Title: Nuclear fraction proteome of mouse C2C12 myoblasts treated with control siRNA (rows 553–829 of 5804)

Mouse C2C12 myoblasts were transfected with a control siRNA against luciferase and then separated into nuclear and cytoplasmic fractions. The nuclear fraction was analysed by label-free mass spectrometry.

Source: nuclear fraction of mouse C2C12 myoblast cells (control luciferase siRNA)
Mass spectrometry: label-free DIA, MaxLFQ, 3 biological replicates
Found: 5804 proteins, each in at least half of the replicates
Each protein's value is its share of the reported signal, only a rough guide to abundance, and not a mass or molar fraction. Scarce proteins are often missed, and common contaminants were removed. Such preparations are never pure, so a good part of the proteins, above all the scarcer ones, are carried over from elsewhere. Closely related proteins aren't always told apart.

gene	protein	amount (%)	detected in	usual location
Scaf8	SR-related and CTD-associated factor 8	0.036	3/3	nucleus
Kpna6	Importin subunit alpha-7	0.036	3/3	cytoplasm
Sltm	SAFB-like transcription modulator	0.036	3/3	nucleus
Ctcf	Transcriptional repressor CTCF	0.035	3/3	nucleus and nucleoplasm
Hmgn2	Non-histone chromosomal protein HMG-17	0.035	3/3	nucleus and cytoplasm
Nudt21	Cleavage and polyadenylation specificity factor subunit 5	0.035	3/3	nucleus and cytoplasm
Ogt	UDP-N-acetylglucosamine--peptide N-acetylglucosaminyltransferase 110 kDa subunit	0.035	3/3	cytoplasm and nucleus
Hnrnpll	Heterogeneous nuclear ribonucleoprotein L-like	0.035	3/3	
Pno1	RNA-binding protein PNO1	0.035	3/3	nucleus and nucleolus
Aaas	Aladin	0.035	3/3	nucleus and nuclear pore complex
Rps8	Small ribosomal subunit protein eS8	0.035	3/3	cytoplasm and membrane
Slc2a1	Solute carrier family 2, facilitated glucose transporter member 1	0.035	3/3	cell membrane and photoreceptor inner segment
Plgrkt	Plasminogen receptor (KT)	0.035	3/3	cell membrane
Ddx24	ATP-dependent RNA helicase DDX24	0.035	3/3	cytoplasm and nucleus
Lsm4	U6 snRNA-associated Sm-like protein LSm4	0.035	3/3	nucleus
Pbrm1	Protein polybromo-1	0.035	3/3	nucleus
Calm1	Calmodulin-1	0.035	3/3	cytoplasm and cytoskeleton
Rps17	Small ribosomal subunit protein eS17	0.035	3/3	cytoplasm and nucleus
Ndufa10	NADH dehydrogenase [ubiquinone] 1 alpha subcomplex subunit 10, mitochondrial	0.034	3/3	mitochondrion
Nup54	Nuclear pore complex protein Nup54	0.034	3/3	nucleus and nuclear pore complex
Specc1l	Cytospin-A	0.034	3/3	cytoplasm and cytoskeleton
Tmem126a	Transmembrane protein 126A	0.034	3/3	mitochondrion
Ylpm1	YLP motif-containing protein 1	0.034	3/3	nucleus
Samm50	Sorting and assembly machinery component 50 homolog	0.034	3/3	mitochondrion and cytoplasm
Nsa2	Ribosome biogenesis protein NSA2 homolog	0.034	3/3	nucleus and nucleolus
Exosc10	Exosome complex component 10	0.034	3/3	cytoplasm and nucleus
Imp3	U3 small nucleolar ribonucleoprotein protein IMP3	0.034	3/3	nucleus and nucleolus
Dhx15	ATP-dependent RNA helicase DHX15	0.034	3/3	nucleus and nucleolus
Krr1	KRR1 small subunit processome component homolog	0.034	3/3	nucleus and nucleolus
Kpna4	Importin subunit alpha-3	0.034	3/3	cytoplasm and nucleus
Polr2a	DNA-directed RNA polymerase II subunit RPB1	0.034	3/3	nucleus and cytoplasm
Arid1a	AT-rich interactive domain-containing protein 1A	0.034	3/3	nucleus
Vrk2	Serine/threonine-protein kinase VRK2	0.034	3/3	cytoplasm and endoplasmic reticulum
Psmb3	Proteasome subunit beta type-3	0.034	3/3	cytoplasm and nucleus
Tpx2	Targeting protein for Xklp2	0.033	3/3	nucleus and cytoplasm
Prdx1	Peroxiredoxin-1	0.033	3/3	cytoplasm
Ndufs4	NADH dehydrogenase [ubiquinone] iron-sulfur protein 4, mitochondrial	0.033	3/3	mitochondrion
Ints12	Integrator complex subunit 12	0.033	3/3	nucleus
Zc3h18	Zinc finger CCCH domain-containing protein 18	0.033	3/3	nucleus
Cdc42	Cell division control protein 42 homolog	0.033	3/3	cell membrane and midbody
Cebpz	CCAAT/enhancer-binding protein zeta	0.033	3/3	nucleus
Xab2	Pre-mRNA-splicing factor SYF1	0.033	3/3	nucleus
Snrnp27	U4/U6.U5 small nuclear ribonucleoprotein 27 kDa protein	0.033	3/3	nucleus
Ints7	Integrator complex subunit 7	0.033	3/3	nucleus and chromosome
Pml	Protein PML	0.033	3/3	nucleus and nucleoplasm
Ash2l	Set1/Ash2 histone methyltransferase complex subunit ASH2	0.033	3/3	nucleus
Ddb1	DNA damage-binding protein 1	0.033	3/3	cytoplasm and nucleus
Hdgfl2	Hepatoma-derived growth factor-related protein 2	0.033	3/3	cytoplasm and nucleus
Rpl21	Large ribosomal subunit protein eL21	0.033	3/3	cytoplasm and cytosol
Ints14	Integrator complex subunit 14	0.033	3/3	nucleus
Eif3c	Eukaryotic translation initiation factor 3 subunit C	0.033	3/3	cytoplasm
Mdh2	Malate dehydrogenase, mitochondrial	0.033	3/3	mitochondrion
Ppp2cb	Serine/threonine-protein phosphatase 2A catalytic subunit beta isoform	0.033	3/3	cytoplasm and nucleus
Inf2	Inverted formin-2	0.033	3/3	cytoplasm and perinuclear region
Pnn	Pinin	0.032	3/3	nucleus and cell junction
Qki	KH domain-containing RNA-binding protein QKI	0.032	3/3	cytoplasm and nucleus
Eif6	Eukaryotic translation initiation factor 6	0.032	3/3	cytoplasm and nucleus
Ssrp1	FACT complex subunit SSRP1	0.032	3/3	nucleus and chromosome
Stag1	Cohesin subunit SA-1	0.032	3/3	nucleus and chromosome
Exosc3	Exosome complex component RRP40	0.032	3/3	cytoplasm and nucleus
Eef1d	Elongation factor 1-delta	0.032	3/3	nucleus
Rfc3	Replication factor C subunit 3	0.032	3/3	nucleus
Safb	Scaffold attachment factor B1	0.032	3/3	nucleus
Rpl32	Large ribosomal subunit protein eL32	0.032	3/3	cytoplasm
Anpep	Aminopeptidase N	0.032	3/3	cell membrane
Anapc7	Anaphase-promoting complex subunit 7	0.032	3/3	cytoplasm and cytoskeleton
Aldoa	Fructose-bisphosphate aldolase A	0.031	3/3	cytoplasm and myofibril
Rbm17	Splicing factor 45	0.031	3/3	nucleus
Bysl	Bystin	0.031	3/3	cytoplasm and nucleus
Cdc16	Cell division cycle protein 16 homolog	0.031	3/3	
Prdx2	Peroxiredoxin-2	0.031	3/3	cytoplasm
Nxf1	Nuclear RNA export factor 1	0.031	3/3	nucleus and nucleoplasm
Nop58	Nucleolar protein 58	0.031	3/3	nucleus and nucleolus
Pogz	Pogo transposable element with ZNF domain	0.031	3/3	nucleus and chromosome
Htatsf1	17S U2 SnRNP complex component HTATSF1	0.031	3/3	nucleus and chromosome
Ndufs7	NADH dehydrogenase [ubiquinone] iron-sulfur protein 7, mitochondrial	0.031	3/3	mitochondrion
Exosc4	Exosome complex component RRP41	0.031	3/3	cytoplasm and nucleus
Rbbp5	Retinoblastoma-binding protein 5	0.031	3/3	nucleus
Prpf40a	Pre-mRNA-processing factor 40 homolog A	0.031	3/3	nucleus
Dnajc8	DnaJ homolog subfamily C member 8	0.031	3/3	nucleus
Rae1	mRNA export factor	0.031	3/3	cytoplasm and nucleus
Ndufv1	NADH dehydrogenase [ubiquinone] flavoprotein 1, mitochondrial	0.03	3/3	mitochondrion
Gnas	Guanine nucleotide-binding protein G(s) subunit alpha isoforms short	0.03	3/3	cell membrane
Scaf4	SR-related and CTD-associated factor 4	0.03	3/3	nucleus
Rpl30	Large ribosomal subunit protein eL30	0.03	3/3	cytoplasm
Rtcb	RNA-splicing ligase RtcB homolog	0.03	3/3	nucleus and cytoplasm
Strbp	Spermatid perinuclear RNA-binding protein	0.03	3/3	cytoplasm and cytoskeleton
Creb1	Cyclic AMP-responsive element-binding protein 1	0.03	3/3	nucleus
Prmt1	Protein arginine N-methyltransferase 1	0.03	3/3	nucleus and nucleoplasm
Ranbp9	Ran-binding protein 9	0.03	3/3	cytoplasm and cell membrane
Cstf1	Cleavage stimulation factor subunit 1	0.03	3/3	nucleus
Acot7	Cytosolic acyl coenzyme A thioester hydrolase	0.03	3/3	cytoplasm and cytosol
Kif20a	Kinesin-like protein KIF20A	0.03	3/3	Golgi and cytoplasm
Rhoa	Transforming protein RhoA	0.03	3/3	cell membrane and cytoplasm
Nop53	Ribosome biogenesis protein NOP53	0.03	3/3	nucleus and nucleolus
Rpp40	Ribonuclease P protein subunit p40	0.03	3/3	nucleus and nucleolus
Lsm8	U6 snRNA-associated Sm-like protein LSm8	0.03	3/3	nucleus
Zc3h11a	Zinc finger CCCH domain-containing protein 11A	0.03	3/3	nucleus
Nifk	MKI67 FHA domain-interacting nucleolar phosphoprotein	0.03	3/3	nucleus and nucleolus
Flnc	Filamin-C	0.03	3/3	cytoplasm and membrane
Rbm25	RNA-binding protein 25	0.029	3/3	nucleus and cytoplasm
Itpr3	Inositol 1,4,5-trisphosphate-gated calcium channel ITPR3	0.029	3/3	endoplasmic reticulum and cytoplasmic vesicle
Gatad2a	Transcriptional repressor p66 alpha	0.029	3/3	nucleus and chromosome
Gapdh	Glyceraldehyde-3-phosphate dehydrogenase	0.029	3/3	cytoplasm and cytosol
Dlst	Dihydrolipoyllysine-residue succinyltransferase component of 2-oxoglutarate dehydrogenase complex, mitochondrial	0.029	3/3	mitochondrion and nucleus
Vrk1	Serine/threonine-protein kinase VRK1	0.029	3/3	nucleus and cytoplasm
Anapc4	Anaphase-promoting complex subunit 4	0.029	3/3	nucleus
Hsp90b1	Endoplasmin	0.029	3/3	endoplasmic reticulum and sarcoplasmic reticulum lumen
Polr2b	DNA-directed RNA polymerase II subunit RPB2	0.029	3/3	nucleus
Ndufb3	NADH dehydrogenase [ubiquinone] 1 beta subcomplex subunit 3	0.029	3/3	mitochondrion
Xrn2	5'-3' exoribonuclease 2	0.029	3/3	nucleus and nucleolus
Rbm42	RNA-binding protein 42	0.029	3/3	nucleus and cytoplasm
Gprc5a	Retinoic acid-induced protein 3	0.029	3/3	cell membrane
Dkc1	H/ACA ribonucleoprotein complex subunit DKC1	0.029	3/3	nucleus and nucleolus
Sorbs2	Sorbin and SH3 domain-containing protein 2	0.029	3/3	cytoplasm and perinuclear region
U2surp	U2 snRNP-associated SURP motif-containing protein	0.029	3/3	nucleus
Ddx42	ATP-dependent RNA helicase DDX42	0.029	3/3	cytoplasm and nucleus
Pfn1	Profilin-1	0.029	3/3	cytoplasm and cytoskeleton
Taf15	TAF15 RNA polymerase II, TATA box binding protein (TBP)-associated factor	0.029	3/3	
Wdr82	WD repeat-containing protein 82	0.029	3/3	nucleus and chromosome
Tubb3	Tubulin beta-3 chain	0.029	3/3	cytoplasm and cytoskeleton
Ctnnd1	Catenin delta-1	0.029	3/3	cell junction and adherens junction
Flot1	Flotillin-1	0.029	3/3	cell membrane and endosome
Aqr	RNA helicase aquarius	0.029	3/3	nucleus and nucleoplasm
Tomm70	Mitochondrial import receptor subunit TOM70	0.028	3/3	mitochondrion
Rad21	Double-strand-break repair protein rad21 homolog	0.028	3/3	nucleus and chromosome
Dctn1	Dynactin subunit 1	0.028	3/3	cytoplasm and cytoskeleton
Csrp2	Cysteine and glycine-rich protein 2	0.028	3/3	nucleus
Ddx50	ATP-dependent RNA helicase DDX50	0.028	3/3	nucleus and nucleolus
Thoc1	THO complex subunit 1	0.028	3/3	nucleus and nucleoplasm
Dbn1	Drebrin	0.028	3/3	cytoplasm and cell projection
Gatad2b	Transcriptional repressor p66-beta	0.028	3/3	nucleus and chromosome
Phc2	Polyhomeotic-like protein 2	0.028	3/3	nucleus
Ubr5	E3 ubiquitin-protein ligase UBR5	0.028	3/3	nucleus and cytoplasm
Akap9	A-kinase anchor protein 9	0.028	3/3	
Mcm5	DNA replication licensing factor MCM5	0.028	3/3	nucleus and chromosome
Mcu	Calcium uniporter protein, mitochondrial	0.028	3/3	mitochondrion
Src	Proto-oncogene tyrosine-protein kinase Src	0.028	3/3	cell membrane and mitochondrion
Cpsf2	Cleavage and polyadenylation specificity factor subunit 2	0.028	3/3	nucleus
Prp4k	Serine/threonine-protein kinase PRP4 homolog	0.027	3/3	nucleus and chromosome
Supt16h	FACT complex subunit SPT16	0.027	3/3	nucleus and chromosome
Senp1	Sentrin-specific protease 1	0.027	3/3	nucleus and cytoplasm
Serpinh1	Serpin H1	0.027	3/3	endoplasmic reticulum
Ctc1	CST complex subunit CTC1	0.027	3/3	nucleus and chromosome
Celf2	CUGBP Elav-like family member 2	0.027	3/3	nucleus and cytoplasm
Parp1	Poly [ADP-ribose] polymerase 1	0.027	3/3	chromosome and nucleus
Blmh	Bleomycin hydrolase	0.027	3/3	cytoplasm and cytoplasmic granule
Ctr9	RNA polymerase-associated protein CTR9 homolog	0.027	3/3	nucleus
Nup160	Nuclear pore complex protein Nup160	0.027	3/3	nucleus and nuclear pore complex
Cdc73	Parafibromin	0.027	3/3	nucleus
Rfc5	Replication factor C subunit 5	0.027	3/3	nucleus
Gorasp2	Golgi reassembly-stacking protein 2	0.027	3/3	Golgi and endoplasmic reticulum
Dazap1	DAZ-associated protein 1	0.027	3/3	cytoplasm and nucleus
Cep170	Centrosomal protein of 170 kDa	0.027	3/3	cytoplasm and cytoskeleton
Pgk1	Phosphoglycerate kinase 1	0.027	3/3	cytoplasm and cytosol
Smu1	WD40 repeat-containing protein SMU1	0.027	3/3	cytoplasm and nucleus
Orc3	Origin recognition complex subunit 3	0.026	3/3	nucleus and chromosome
Farp1	FERM, ARHGEF and pleckstrin domain-containing protein 1	0.026	3/3	cell membrane and synapse
Cct6a	T-complex protein 1 subunit zeta	0.026	3/3	cytoplasm
Slx9	Ribosome biogenesis protein SLX9 homolog	0.026	3/3	nucleus and nucleolus
Anxa1	Annexin A1	0.026	3/3	nucleus and cytoplasm
Bag6	Large proline-rich protein BAG6	0.026	3/3	cytoplasm and cytosol
Cct3	T-complex protein 1 subunit gamma	0.026	3/3	cytoplasm
Rexo4	RNA exonuclease 4	0.026	3/3	nucleus and nucleolus
Fmr1	Fragile X messenger ribonucleoprotein 1	0.026	3/3	cytoplasm and cytoplasmic ribonucleoprotein granule
Kif5b	Kinesin-1 heavy chain	0.026	3/3	cytoplasm and cytoskeleton
Calr	Calreticulin	0.026	3/3	endoplasmic reticulum and cytoplasm
Larp4	La-related protein 4	0.026	3/3	cytoplasm and stress granule
Ctbp1	C-terminal-binding protein 1	0.026	3/3	cytoplasm and nucleus
Atp2a2	Sarcoplasmic/endoplasmic reticulum calcium ATPase 2	0.026	3/3	endoplasmic reticulum and sarcoplasmic reticulum membrane
Setd1a	Histone-lysine N-methyltransferase SETD1A	0.026	3/3	nucleus and chromosome
Nrm	Nurim	0.026	3/3	nucleus
Nup37	Nucleoporin Nup37	0.026	3/3	chromosome and centromere
Rasa3	Ras GTPase-activating protein 3	0.026	3/3	
Arglu1	Arginine and glutamate-rich protein 1	0.026	3/3	nucleus and chromosome
Trap1	Heat shock protein 75 kDa, mitochondrial	0.026	3/3	mitochondrion
Polr1f	DNA-directed RNA polymerase I subunit RPA43	0.025	3/3	nucleus and nucleolus
Rsl1d1	Ribosomal L1 domain-containing protein 1	0.025	3/3	nucleus and nucleolus
Rpl35a	Large ribosomal subunit protein eL33	0.025	3/3	cytoplasm
Rab7a	Ras-related protein Rab-7a	0.025	3/3	cytoplasmic vesicle and phagosome membrane
Ints5	Integrator complex subunit 5	0.025	3/3	nucleus and cytoplasm
Rpl36a	Large ribosomal subunit protein eL42	0.025	3/3	cytoplasm
Cbx5	Chromobox protein homolog 5	0.025	3/3	nucleus and chromosome
IntS13	Integrator complex subunit 13	0.025	3/3	nucleus and cytoplasm
Ak1	Adenylate kinase isoenzyme 1	0.025	3/3	cytoplasm
Efhd1	EF-hand domain-containing protein D1	0.025	3/3	mitochondrion
Gnl3	Guanine nucleotide-binding protein-like 3	0.025	3/3	nucleus and nucleolus
Prc1	Protein regulator of cytokinesis 1	0.025	3/3	nucleus and cytoplasm
Exosc8	Exosome complex component RRP43	0.025	3/3	cytoplasm and nucleus
Plcd3	1-phosphatidylinositol 4,5-bisphosphate phosphodiesterase delta-3	0.025	3/3	membrane and cytoplasm
Ppp1r8	Nuclear inhibitor of protein phosphatase 1	0.025	3/3	nucleus
Phf2	Lysine-specific demethylase PHF2	0.025	3/3	nucleus and nucleolus
Dstn	Destrin	0.025	3/3	
Ghitm	Growth hormone-inducible transmembrane protein	0.025	3/3	mitochondrion
Tmed4	Transmembrane emp24 domain-containing protein 4	0.025	3/3	endoplasmic reticulum
Fam98a	Protein FAM98A	0.025	3/3	
Med12	Mediator of RNA polymerase II transcription subunit 12	0.025	3/3	nucleus
Fnbp4	Formin-binding protein 4	0.025	3/3	
Gar1	H/ACA ribonucleoprotein complex subunit 1	0.025	3/3	nucleus and nucleolus
Csnk2a2	Casein kinase II subunit alpha'	0.025	3/3	nucleus and cytoplasm
Ngdn	Neuroguidin	0.025	3/3	nucleus and nucleolus
Dmap1	DNA methyltransferase 1-associated protein 1	0.025	3/3	nucleus and cytoplasm
Ddx56	Probable ATP-dependent RNA helicase DDX56	0.025	3/3	nucleus and nucleolus
Mlec	Malectin	0.025	3/3	endoplasmic reticulum
Pls3	Plastin-3	0.025	3/3	cytoplasm
Wdr36	WD repeat domain 36	0.025	3/3	
Exosc5	Exosome complex component RRP46	0.025	3/3	nucleus and nucleolus
Sqstm1	Sequestosome-1	0.024	3/3	cytoplasmic vesicle and autophagosome
Dennd2b	DENN domain-containing protein 2B	0.024	3/3	cytoplasm and cell cortex
Pds5a	Sister chromatid cohesion protein PDS5 homolog A	0.024	3/3	nucleus
C4b	Complement C4-B	0.024	3/3	secreted and cell surface
Ephb2	Ephrin type-B receptor 2	0.024	3/3	cell membrane and cell projection
Zcchc8	Zinc finger CCHC domain-containing protein 8	0.024	3/3	nucleus and nucleoplasm
Pcid2	PCI domain-containing protein 2	0.024	3/3	cytoplasm and nucleus
FAM120A	Constitutive coactivator of PPAR-gamma-like protein 1	0.024	3/3	cytoplasm and cell membrane
Ints6	Integrator complex subunit 6	0.024	3/3	nucleus and chromosome
Hsp90aa1	Heat shock protein HSP 90-alpha	0.024	3/3	nucleus and cytoplasm
Ralb	Ras-related protein Ral-B	0.024	3/3	cell membrane and midbody
Wfs1	Wolframin	0.024	3/3	endoplasmic reticulum and cytoplasmic vesicle
Tfip11	Tuftelin-interacting protein 11	0.024	3/3	cytoplasm and nucleus
Pop1	Processing of 1, ribonuclease P/MRP family, (S. cerevisiae)	0.024	3/3	
Ccdc86	Coiled-coil domain-containing protein 86	0.024	3/3	nucleus and chromosome
Cacna2d1	Voltage-dependent calcium channel subunit alpha-2/delta-1	0.024	3/3	membrane and cell membrane
Tbl3	Transducin beta-like protein 3	0.024	3/3	nucleus and nucleolus
Med23	Mediator of RNA polymerase II transcription subunit 23	0.024	3/3	nucleus
Tcp1	T-complex protein 1 subunit alpha	0.023	3/3	cytoplasm and cytosol
Eppk1	Epiplakin	0.023	2/3	
P4hb	Protein disulfide-isomerase	0.023	3/3	endoplasmic reticulum and melanosome
Ndufa8	NADH dehydrogenase [ubiquinone] 1 alpha subcomplex subunit 8	0.023	3/3	mitochondrion
Pkp1	Plakophilin-1	0.023	3/3	nucleus and cytoplasm
Pakap	Paralemmin A kinase anchor protein	0.023	3/3	
Smc4	Structural maintenance of chromosomes protein 4	0.023	3/3	nucleus and cytoplasm
Dynll1	Dynein light chain 1, cytoplasmic	0.023	3/3	cytoplasm and cytoskeleton
Svil	Supervillin	0.023	3/3	cell membrane and cytoplasm
Dctn2	Dynactin subunit 2	0.023	3/3	cytoplasm and cytoskeleton
Rpl24	Large ribosomal subunit protein eL24	0.023	3/3	cytoplasm
Mad2l1	Mitotic spindle assembly checkpoint protein MAD2A	0.023	3/3	nucleus and chromosome
Ipo5	Importin-5	0.023	3/3	cytoplasm and nucleus
Suz12	Polycomb protein Suz12	0.023	3/3	nucleus and chromosome
Senp3	Sentrin-specific protease 3	0.023	3/3	nucleus and nucleolus
Wdr33	pre-mRNA 3' end processing protein WDR33	0.023	3/3	nucleus
Ndc1	Nucleoporin NDC1	0.023	3/3	nucleus and nuclear pore complex
Ilf2	Interleukin enhancer-binding factor 2	0.023	3/3	nucleus and nucleolus
Nup43	Nucleoporin Nup43	0.023	3/3	chromosome and centromere
Mta3	Metastasis-associated protein MTA3	0.023	3/3	nucleus and cytoplasm
Eif1ax	Eukaryotic translation initiation factor 1A, X-chromosomal	0.023	3/3	cytoplasm
Nme1	Nucleoside diphosphate kinase A	0.023	3/3	cytoplasm and nucleus
Ints4	Integrator complex subunit 4	0.023	3/3	nucleus and cytoplasm
Cpsf3	Cleavage and polyadenylation specificity factor subunit 3	0.023	3/3	nucleus
Sec11a	Signal peptidase complex catalytic subunit SEC11A	0.023	3/3	endoplasmic reticulum
Znf148	Zinc finger protein 148	0.023	3/3	nucleus
Nipbl	Nipped-B-like protein	0.023	3/3	nucleus and chromosome
Cct4	T-complex protein 1 subunit delta	0.023	3/3	cytoplasm and melanosome
Med16	Mediator of RNA polymerase II transcription subunit 16	0.023	3/3	nucleus
Zc3h14	Zinc finger CCCH domain-containing protein 14	0.022	3/3	nucleus
Stub1	E3 ubiquitin-protein ligase CHIP	0.022	3/3	cytoplasm and nucleus
Capza1	F-actin-capping protein subunit alpha-1	0.022	3/3	cytoplasm and cytoskeleton
Fxr2	RNA-binding protein FXR2	0.022	3/3	cytoplasm and cytoplasmic ribonucleoprotein granule
Bcl7c	B-cell CLL/lymphoma 7 protein family member C	0.022	3/3	
Orc5	Origin recognition complex subunit 5	0.022	3/3	nucleus and chromosome
Mcm3	DNA replication licensing factor MCM3	0.022	3/3	nucleus and chromosome
Znf512	Zinc finger protein 512	0.022	3/3	nucleus
Dpf2	Zinc finger protein ubi-d4	0.022	3/3	nucleus and cytoplasm
Pes1	Pescadillo homolog	0.022	3/3	nucleus and nucleolus
Ints10	Integrator complex subunit 10	0.022	3/3	nucleus
Hspa4	Heat shock 70 kDa protein 4	0.022	3/3	cytoplasm
H1-0	Histone H1.0	0.022	3/3	nucleus and chromosome
Ppp1r10	Serine/threonine-protein phosphatase 1 regulatory subunit 10	0.022	3/3	nucleus and chromosome
Kif20b	Kinesin-like protein KIF20B	0.022	3/3	nucleus and cytoplasm
Imp4	U3 small nucleolar ribonucleoprotein protein IMP4	0.022	3/3	nucleus and nucleolus
Txn	Thioredoxin	0.022	3/3	nucleus and cytoplasm
Arf5	ADP-ribosylation factor 5	0.022	3/3	Golgi and cytoplasm
Tial1	Nucleolysin TIAR	0.022	3/3	nucleus and cytoplasm
Utp14a	U3 small nucleolar RNA-associated protein 14 homolog A	0.022	3/3	nucleus and nucleolus
Atp6v1a	V-type proton ATPase catalytic subunit A	0.022	3/3	cytoplasm and cytosol
Med24	Mediator of RNA polymerase II transcription subunit 24	0.022	3/3	nucleus
Kmt2d	Histone-lysine N-methyltransferase 2D	0.022	3/3	nucleus